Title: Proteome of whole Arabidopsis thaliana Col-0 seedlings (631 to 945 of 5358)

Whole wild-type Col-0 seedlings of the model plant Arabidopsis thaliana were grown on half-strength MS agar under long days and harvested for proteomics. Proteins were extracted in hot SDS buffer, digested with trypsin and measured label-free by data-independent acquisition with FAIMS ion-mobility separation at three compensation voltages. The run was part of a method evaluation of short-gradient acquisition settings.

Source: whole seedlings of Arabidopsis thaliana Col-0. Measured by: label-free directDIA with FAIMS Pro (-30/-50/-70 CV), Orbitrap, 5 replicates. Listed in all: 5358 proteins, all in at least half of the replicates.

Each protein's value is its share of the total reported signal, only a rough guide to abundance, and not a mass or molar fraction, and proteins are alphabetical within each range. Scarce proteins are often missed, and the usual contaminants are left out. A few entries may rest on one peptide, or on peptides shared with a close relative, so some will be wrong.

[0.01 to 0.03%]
* AAE3, Oxalate--CoA ligase
* ACCT2, Acetyl-CoA acetyltransferase 2
* ACLA-1, ATP-citrate synthase alpha chain protein 1
* ACO1, Aconitate hydratase 1
* ACO4, 1-aminocyclopropane-1-carboxylate oxidase 4
* ACR12, ACT domain-containing protein ACR12
* ADF3, Actin-depolymerizing factor 3
* ADK1, Adenylate kinase 4
* AGAL3, Alpha-galactosidase 3
* AHA2, ATPase 2, plasma membrane-type
* AIG2B, Protein AIG2 B
* ALDH12A1, Delta-1-pyrroline-5-carboxylate dehydrogenase 12A1, mitochondrial
* ALDH3F1, Aldehyde dehydrogenase family 3 member F1
* ALDH5F1, Succinate-semialdehyde dehydrogenase, mitochondrial
* ANN2, Annexin D2
* ANN4, Annexin D4
* AOC2, Allene oxide cyclase 2, chloroplastic
* APL3, Glucose-1-phosphate adenylyltransferase large subunit 3, chloroplastic
* APM1, Aminopeptidase M1
* APX3, L-ascorbate peroxidase 3
* ASNAP2, Alpha-soluble NSF attachment protein 2
* At1g03680, Thioredoxin M1, chloroplastic
* At1g04420, NAD(P)-linked oxidoreductase superfamily protein
* At1g06690, Uncharacterized oxidoreductase At1g06690, chloroplastic
* At1g08110, Lactoylglutathione lyase
* AT1G11930, Putative pyridoxal phosphate-dependent enzyme%2C YBL036C type
* AT1G12230, Aldolase superfamily protein
* At1g14345, NAD(P)-linked oxidoreductase superfamily protein
* At1g14810, semialdehyde dehydrogenase family protein
* AT1G15140.1, FAD/NAD(P)-binding oxidoreductase
* AT1G17100.1, SOUL heme-binding family protein
* At1g32160, beta-casein (DUF760)
* At1g41830, SKU5-similar 6
* At1g52360, Coatomer subunit beta'-2
* AT1G52370, Ribosomal protein L22p/L17e family protein
* At1g60710, Probable aldo-keto reductase 4
* At1g62020, Coatomer subunit alpha-1
* AT1G70770.1, transmembrane protein (Protein of unknown function DUF2359%2C transmembrane)
* At1g74260, Probable phosphoribosylformylglycinamidine synthase, chloroplastic/mitochondrial
* AT1G74910.1, ADP-glucose pyrophosphorylase family protein
* AT1G76010, Alba DNA/RNA-binding protein
* At2g14880, SWIB/MDM2 domain superfamily protein
* At2g19940, Probable N-acetyl-gamma-glutamyl-phosphate reductase, chloroplastic
* At2g20360, NADH dehydrogenase [ubiquinone] 1 alpha subcomplex subunit 9, mitochondrial
* AT2G20410, RNA-binding ASCH domain protein
* AT2G30200.1, EMBRYO DEFECTIVE 3147
* At2g30620, Histone H1.2
* AT2G32520, alpha/beta-Hydrolases superfamily protein
* At2g44640, TRIGALACTOSYLDIACYLGLYCEROL-like protein
* At2g44920, Thylakoid lumenal 15 kDa protein 1, chloroplastic
* At2g45180, Bifunctional inhibitor/lipid-transfer protein/seed storage 2S albumin superfamily protein
* AT2G45990, ribosomal RNA small subunit methyltransferase G
* AT3G05900, neurofilament protein-like protein
* AT3G07480.1, 2Fe-2S ferredoxin-like superfamily protein
* At3g11710, Lysine--tRNA ligase, cytoplasmic
* AT3G20370, TRAF-like family protein
* At3g26450, Polyketide cyclase/dehydrase and lipid transport superfamily protein
* AT3G52230.1, hypothetical protein
* AT3G52500.1, Eukaryotic aspartyl protease family protein
* AT3G55410, 2-oxoglutarate dehydrogenase%2C E1 component
* At3g61260, Uncharacterized protein At3g61260
* At3g62530, ARM repeat superfamily protein
* At4g02530, Thylakoid lumenal 16.5 kDa protein, chloroplastic
* At4g02580, NADH dehydrogenase [ubiquinone] flavoprotein 2, mitochondrial
* AT4G08460, (thale cress) hypothetical protein
* At4g09670, Uncharacterized oxidoreductase At4g09670
* At4g19880, Glutathione S-transferase family protein
* AT4G20440, small nuclear ribonucleoprotein associated protein B
* At4g22505, Bifunctional inhibitor/lipid-transfer protein/seed storage 2S albumin superfamily protein
* At4g22670, FAM10 family protein At4g22670
* At4g23680, Polyketide cyclase/dehydrase and lipid transport superfamily protein
* At4g30010, ATP-dependent RNA helicase
* At4g30140, GDSL esterase/lipase At4g30140
* At4g31480, Coatomer subunit beta-1
* At4g31530, NAD(P)-binding Rossmann-fold superfamily protein
* At4g39970, Haloacid dehalogenase-like hydrolase domain-containing protein At4g39970
* At5g05960, Bifunctional inhibitor/lipid-transfer protein/seed storage 2S albumin superfamily protein
* At5g08530, NADH dehydrogenase [ubiquinone] flavoprotein 1, mitochondrial
* At5g19440, NAD(P)-binding Rossmann-fold superfamily protein
* AT5G19770.1, tubulin alpha-3
* At5g23830, MD-2-related lipid recognition domain-containing protein
* At5g24490, 30S ribosomal protein
* At5g26710, Glutamate--tRNA ligase, cytoplasmic
* At5g38660, acclimation of photosynthesis to environment
* At5g38980, transmembrane protein
* At5g42765, plasma membrane fusion protein
* At5g47840, Adenylate kinase 2, chloroplastic
* At5g48480, Uncharacterized protein At5g48480
* At5g52840, Probable NADH dehydrogenase [ubiquinone] 1 alpha subcomplex subunit 5, mitochondrial
* At5g53850, Probable bifunctional methylthioribulose-1-phosphate dehydratase/enolase-phosphatase E1
* At5g57345, transmembrane protein
* AT5G62690.1, tubulin beta chain 2
* AXS2, UDP-D-apiose/UDP-D-xylose synthase 2
* BCAT3, Branched-chain-amino-acid aminotransferase 3, chloroplastic
* BTF3, Basic transcription factor 3
* BXL1, Beta-D-xylosidase 1
* CAD4, Cinnamyl alcohol dehydrogenase 4
* CAD7, Cinnamyl alcohol dehydrogenase 7
* CARA, Carbamoyl phosphate synthase small chain, chloroplastic
* CARB, Carbamoyl phosphate synthase arginine-specific large chain, chloroplastic
* CBF5, H/ACA ribonucleoprotein complex subunit 4
* CCH, Copper transport protein CCH
* CCOAOMT1, Caffeoyl-CoA O-methyltransferase 1
* CCT3, T-complex protein 1 subunit gamma
* CCT7, T-complex protein 1 subunit eta
* CHLD, Magnesium-chelatase subunit ChlD, chloroplastic
* CHLH, Magnesium-chelatase subunit ChlH, chloroplastic
* CLPP6, ATP-dependent Clp protease proteolytic subunit 6, chloroplastic
* CLPR4, ATP-dependent Clp protease proteolytic subunit-related protein 4, chloroplastic
* CP31B, RNA-binding protein CP31B, chloroplastic
* CPX1, Coproporphyrinogen-III oxidase 1, chloroplastic
* CURT1C, Protein CURVATURE THYLAKOID 1C, chloroplastic
* CYFBP, Fructose-1,6-bisphosphatase, cytosolic
* CYP18-3, Peptidyl-prolyl cis-trans isomerase CYP18-3
* CYP19-4, Peptidyl-prolyl cis-trans isomerase CYP19-4
* CYP20-1, Peptidyl-prolyl cis-trans isomerase CYP20-1
* CYP37, Peptidyl-prolyl cis-trans isomerase CYP37, chloroplastic
* CYSD1, Bifunctional L-3-cyanoalanine synthase/cysteine synthase D1
* CYTB5-E, Cytochrome b5 isoform E
* DAP, LL-diaminopimelate aminotransferase, chloroplastic
* DAPB1, 4-hydroxy-tetrahydrodipicolinate reductase 1, chloroplastic
* DAPF, Diaminopimelate epimerase, chloroplastic
* DBP, Remorin
* DHS2, Phospho-2-dehydro-3-deoxyheptonate aldolase 2, chloroplastic
* DRP1A, Phragmoplastin DRP1A
* DTC, Mitochondrial dicarboxylate/tricarboxylate transporter DTC
* EDD1, Glycine--tRNA ligase, chloroplastic/mitochondrial 2
* EIF(ISO)4G1, Eukaryotic translation initiation factor isoform 4G-1
* EMB1467, NADH dehydrogenase [ubiquinone] iron-sulfur protein 1, mitochondrial
* EMB3003, Dihydrolipoyllysine-residue acetyltransferase component 5 of pyruvate dehydrogenase complex, chloroplastic
* ENODL19, Early nodulin-like protein 19
* ERD14, Dehydrin ERD14
* FAP1, Fatty-acid-binding protein 1
* FBA3, Fructose-bisphosphate aldolase 3, chloroplastic
* FD1, Ferredoxin-1, chloroplastic
* FKBP13, Peptidyl-prolyl cis-trans isomerase FKBP13, chloroplastic
* FKBP15-2, Peptidyl-prolyl cis-trans isomerase FKBP15-2
* FKBP16-4, Peptidyl-prolyl cis-trans isomerase FKBP16-4, chloroplastic
* FKBP62, Peptidyl-prolyl cis-trans isomerase FKBP62
* FQR1, NAD(P)H dehydrogenase (quinone) FQR1
* FUM2, Fumarate hydratase 2
* GAMMACA1, Gamma carbonic anhydrase 1, mitochondrial
* GASA1, Gibberellin-regulated protein 1
* GASA14, Gibberellin-regulated protein 14
* GBSS1, Granule-bound starch synthase 1, chloroplastic/amyloplastic
* GDI2, Guanosine nucleotide diphosphate dissociation inhibitor 2
* GEP, Probable glutamyl endopeptidase, chloroplastic
* GGP1, Gamma-glutamyl peptidase 1
* GLR3.7, Glutamate receptor 3.7
* GLU2, Ferredoxin-dependent glutamate synthase 2, chloroplastic
* GPX2, Probable glutathione peroxidase 2
* GRF3, 14-3-3-like protein GF14 psi
* GSH1, Glutamate--cysteine ligase, chloroplastic
* GSTF2, Glutathione S-transferase F2
* HEME1, Uroporphyrinogen decarboxylase 1, chloroplastic
* HEME2, Uroporphyrinogen decarboxylase 2, chloroplastic
* HINT1, Adenylylsulfatase HINT1
* HOL1, Thiocyanate methyltransferase 1
* HPR2, Glyoxylate/hydroxypyruvate reductase A HPR2
* HSP70-9, Heat shock 70 kDa protein 9, mitochondrial
* HSP90-7, Endoplasmin homolog
* IDH1, Isocitrate dehydrogenase [NAD] regulatory subunit 1, mitochondrial
* IDH6, Isocitrate dehydrogenase [NAD] catalytic subunit 6, mitochondrial
* IMPA2, Importin subunit alpha-2
* IPP2, Isopentenyl-diphosphate Delta-isomerase II, chloroplastic
* IPS1, Inositol-3-phosphate synthase isozyme 1
* JAL22, Jacalin-related lectin 22
* KAS1, 3-oxoacyl-[acyl-carrier-protein] synthase I, chloroplastic
* KAS2, 3-oxoacyl-[acyl-carrier-protein] synthase II, chloroplastic
* KPNB1, Importin subunit beta-1
* LACS4, Long chain acyl-CoA synthetase 4
* LAP2, Leucine aminopeptidase 2, chloroplastic
* LHCA1, Chlorophyll a-b binding protein 6, chloroplastic
* LPA3, Protein LPA3
* LPD1, Dihydrolipoyl dehydrogenase 1, mitochondrial
* LPD2, Dihydrolipoyl dehydrogenase 2, chloroplastic
* LTA2, Dihydrolipoyllysine-residue acetyltransferase component 4 of pyruvate dehydrogenase complex, chloroplastic
* MFP1, MAR-binding filament-like protein 1
* MIND1, Septum site-determining protein minD homolog, chloroplastic
* MIRO1, Mitochondrial Rho GTPase 1
* MLP28, MLP-like protein 28
* MPA1, Puromycin-sensitive aminopeptidase
* MRS2-11, Magnesium transporter MRS2-11, chloroplastic
* MSR4, Peptide methionine sulfoxide reductase A4, chloroplastic
* MTHFR2, Methylenetetrahydrofolate reductase (NADH) 2
* NADP-ME4, NADP-dependent malic enzyme 4, chloroplastic
* NAGK, Acetylglutamate kinase, chloroplastic
* NCL, Sodium/calcium exchanger NCL
* NIT2, Nitrilase 2
* NLP3, Omega-amidase, chloroplastic
* NQR, NADPH:quinone oxidoreductase
* NRS/ER, Bifunctional dTDP-4-dehydrorhamnose 3,5-epimerase/dTDP-4-dehydrorhamnose reductase
* NTF2A, Nuclear transport factor 2A
* NUCL1, Nucleolin 1
* OEP163, Outer envelope pore protein 16-3, chloroplastic/mitochondrial
* OMT1, Flavone 3'-O-methyltransferase 1
* OOP, Organellar oligopeptidase A, chloroplastic/mitochondrial
* P5CSB, Delta-1-pyrroline-5-carboxylate synthase B
* PAB2, Polyadenylate-binding protein 2
* PAC1, Proteasome subunit alpha type-4-A
* PAD2, Proteasome subunit alpha type-7-B
* PAE7, Pectin acetylesterase 7
* PAP1, Probable plastid-lipid-associated protein 1, chloroplastic
* PAP12, Probable plastid-lipid-associated protein 12, chloroplastic
* PAP13, Probable plastid-lipid-associated protein 13, chloroplastic
* PBF1, Proteasome subunit beta type-1
* PDH2, Pyruvate dehydrogenase E1 component subunit beta-1, mitochondrial
* PDIL1-4, Protein disulfide isomerase-like 1-4
* PFP-ALPHA1, Pyrophosphate--fructose 6-phosphate 1-phosphotransferase subunit alpha 1
* PGI1, Glucose-6-phosphate isomerase 1, chloroplastic
* PGL3, 6-phosphogluconolactonase 3, chloroplastic
* PGR5, Protein PROTON GRADIENT REGULATION 5, chloroplastic
* PHB2, Prohibitin-2, mitochondrial
* PHS2, Alpha-glucan phosphorylase 2, cytosolic
* PIP1-3, Aquaporin PIP1-3
* PIP2-2, Aquaporin PIP2-2
* PKP1, Plastidial pyruvate kinase 1, chloroplastic
* PKP2, Plastidial pyruvate kinase 2
* PLC2, Phosphoinositide phospholipase C 2
* POP2, Gamma-aminobutyrate transaminase POP2, mitochondrial
* PP2AA1, Serine/threonine-protein phosphatase 2A 65 kDa regulatory subunit A alpha isoform
* PPC1, Phosphoenolpyruvate carboxylase 1
* PPD4, PsbP domain-containing protein 4, chloroplastic
* PPD6, PsbP domain-containing protein 6, chloroplastic
* PPOX1, Protoporphyrinogen oxidase 1, chloroplastic
* PPT1, Phosphoenolpyruvate/phosphate translocator 1, chloroplastic
* PRF2, Profilin-2
* PRXIIB, Peroxiredoxin-2B
* PRXIIF, Peroxiredoxin-2F, mitochondrial
* PSAH2/PSAH1, Photosystem I reaction center subunit VI-2, chloroplastic
* PSAT2, Phosphoserine aminotransferase 2, chloroplastic
* PSBR, Photosystem II 10 kDa polypeptide, chloroplastic
* PUMP1, Mitochondrial uncoupling protein 1
* PURA, Adenylosuccinate synthetase, chloroplastic
* PYG7, Tetratricopeptide repeat domain-containing protein PYG7, chloroplastic
* RABC1, Ras-related protein RABC1
* RABE1C, Ras-related protein RABE1c
* RABG3A, Ras-related protein RABG3a
* RABG3E, Ras-related protein RABG3e
* RBG5, Glycine-rich RNA-binding protein 5, mitochondrial
* RER4, Protein RETICULATA-RELATED 4, chloroplastic
* RGGC, RGG repeats nuclear RNA binding protein C
* RGP2, UDP-arabinopyranose mutase 2
* RIDA, Reactive Intermediate Deaminase A, chloroplastic
* RPL10C, Large ribosomal subunit protein uL16x
* RPL13, Large ribosomal subunit protein uL13c
* RPL13AA, Large ribosomal subunit protein uL13z
* RPL13AB, Large ribosomal subunit protein uL13y
* RPL14B, Large ribosomal subunit protein eL14y
* RPL18, Large ribosomal subunit protein uL18c
* rpl20, Large ribosomal subunit protein bL20c
* rpl23-A, Large ribosomal subunit protein uL23cz/uL23cy
* RPL24B, Large ribosomal subunit protein eL24y
* RPL28A, Large ribosomal subunit protein eL28z
* RPL29, Large ribosomal subunit protein uL29c
* RPL32A, Large ribosomal subunit protein eL32z
* RPL37A/RPL37B/RPL37C, Large ribosomal subunit protein eL37z
* RPL38A, Large ribosomal subunit protein eL38z/eL38y
* RPL6A, Large ribosomal subunit protein eL6z
* RPL9D, Large ribosomal subunit protein uL6x
* RPN3A, 26S proteasome non-ATPase regulatory subunit 3 homolog A
* RPN5A, 26S proteasome non-ATPase regulatory subunit 12 homolog A
* RPP2B, Large ribosomal subunit protein P2y
* RPS10, Small ribosomal subunit protein uS10c
* rps11, Small ribosomal subunit protein uS11c
* RPS11B, Small ribosomal subunit protein uS17y
* RPS12A, Small ribosomal subunit protein eS12z
* RPS15D, Small ribosomal subunit protein uS19x
* RPS16-1, Small ribosomal subunit protein bS16cy
* RPS17, Small ribosomal subunit protein uS17c
* RPS17B, Small ribosomal subunit protein eS17y
* RPS27A/RPS27B, Small ribosomal subunit protein eS27z
* RPS29A, Small ribosomal subunit protein uS14z/uS14y/uS14x
* RPS2C, Small ribosomal subunit protein uS5x
* RPS3AB, Small ribosomal subunit protein eS1y
* RPS3B, Small ribosomal subunit protein uS3y
* RPS3C, Small ribosomal subunit protein uS3x
* rps8, Small ribosomal subunit protein uS8c
* RPS9, Small ribosomal subunit protein uS9c
* RPSaA, Small ribosomal subunit protein uS2z
* RPT6A, 26S proteasome regulatory subunit 8 homolog A
* RTEL1, Regulator of telomere elongation helicase 1 homolog
* RTNLB3, Reticulon-like protein B3
* SAM2, S-adenosylmethionine synthase 2
* SBP2, Selenium-binding protein 2
* SBT1.4, Subtilisin-like protease SBT1.4
* SCAMP3, Secretory carrier-associated membrane protein 3
* SCPL49, Serine carboxypeptidase-like 49
* SDR1, (+)-neomenthol dehydrogenase
* SEC31B, Protein transport protein SEC31 homolog B
* SHM5, Serine hydroxymethyltransferase 5
* SMT2, 24-methylenesterol C-methyltransferase 2
* SOT16, Cytosolic sulfotransferase 16
* SOX, Sulfite oxidase
* SPS3, Solanesyl diphosphate synthase 3, chloroplastic/mitochondrial
* SYNC1, Asparagine--tRNA ligase, cytoplasmic 1
* SYNO, Asparagine--tRNA ligase, chloroplastic/mitochondrial
* THFS, Formate--tetrahydrofolate ligase
* TIC55, Protein TIC 55, chloroplastic
* TIF3E1, Eukaryotic translation initiation factor 3 subunit E
* TIF3I1, Eukaryotic translation initiation factor 3 subunit I
* TIM9, Mitochondrial import inner membrane translocase subunit TIM9
* TIN1, Protein TUNICAMYCIN INDUCED 1
* TL17, Thylakoid lumenal 17.4 kDa protein, chloroplastic
* TPC1, Two pore calcium channel protein 1
* TS1, Threonine synthase 1, chloroplastic
* TSN1, Ribonuclease TUDOR 1
* TUBA1, Tubulin alpha-1 chain
* UBA1, Ubiquitin-activating enzyme E1 1
* UBC28, Ubiquitin-conjugating enzyme E2 28
* UGP1, UTP--glucose-1-phosphate uridylyltransferase 1
* VHA-a2, V-type proton ATPase subunit a2
* VHA-a3, V-type proton ATPase subunit a3
* XYLA, Xylose isomerase
* ZEP, Zeaxanthin epoxidase, chloroplastic